# pfn1 (Profilin) in Xenopus tropicalis

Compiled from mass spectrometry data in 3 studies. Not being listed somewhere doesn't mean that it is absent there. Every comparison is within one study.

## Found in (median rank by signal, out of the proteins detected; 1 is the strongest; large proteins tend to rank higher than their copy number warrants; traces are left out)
  toe tip — no. 67 of 2300 (1 study)
  back skin — no. 71 of 2100 (1 study)
  embryo — no. 100 of 1900 (1 study)
  toe tip with claw — no. 120 of 2100 (1 study)

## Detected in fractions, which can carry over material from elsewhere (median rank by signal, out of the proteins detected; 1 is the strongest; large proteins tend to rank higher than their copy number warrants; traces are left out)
  skin, stratum corneum — no. 280 of 1200 (1 study)

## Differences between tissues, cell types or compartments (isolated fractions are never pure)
  Xenopus tropicalis; clawed inner toe tips vs back skin: 1.9x lower (n=3)